Title: ZEAMMB73_Zm00001d042541 (Lipoxygenase), Zea mays

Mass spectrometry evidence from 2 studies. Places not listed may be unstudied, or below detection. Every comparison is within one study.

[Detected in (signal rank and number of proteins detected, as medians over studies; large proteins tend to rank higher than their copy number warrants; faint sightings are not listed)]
callus | #43 of 1400 (1 study)
root (Zea mays with Herbaspirillum seropedicae) | #96 of 1000 (1 study)

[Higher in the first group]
callus induced from immature embryo (one month) vs immature embryo [callus induced in culture from immature zygotic embryos of maize Tuxpeño VS-535 vs immature zygotic embryos of maize Tuxpeño VS-535]: quantified only in Callus from immature (n=3)
callus induced from mature embryo (one month) vs mature embryo [callus induced in culture from mature zygotic embryos of maize Tuxpeño VS-535 vs mature zygotic embryos of maize Tuxpeño VS-535]: quantified only in Callus from mature (n=3)